**Metabolites identified in rat pelvic floor skeletal muscles by LC-MS/MS**

Several pelvic floor muscles were collected from rats and their small-molecule extracts were analysed by reversed-phase liquid chromatography with tandem mass spectrometry in positive ion mode. The pelvic floor muscles are skeletal muscles that support the pelvic organs and help control continence. Compounds were named by matching their fragment spectra to reference libraries, so only a small set of well-matched metabolites is reported.

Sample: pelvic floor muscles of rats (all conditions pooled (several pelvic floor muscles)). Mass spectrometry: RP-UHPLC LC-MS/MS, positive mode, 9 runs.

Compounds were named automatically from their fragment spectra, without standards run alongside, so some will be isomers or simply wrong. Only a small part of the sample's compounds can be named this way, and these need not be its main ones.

Anserine: identified in 9 of 9 runs; Tryptophan: identified in 9 of 9 runs; Carnosine: identified in 8 of 9 runs; Creatine: identified in 7 of 9 runs; Tyrosine: identified in 6 of 9 runs; 3-Methylhistidine: identified in 3 of 9 runs; Phenylalanine: identified in 2 of 9 runs.

Anserine and carnosine, the histidine-containing dipeptides that buffer pH in skeletal muscle and are especially plentiful in rodent muscle, were identified in nearly every run. Creatine, the substrate for the phosphocreatine energy reserve, also appears. 3-Methylhistidine comes from methylated histidine in actin and myosin and is released when muscle protein is broken down.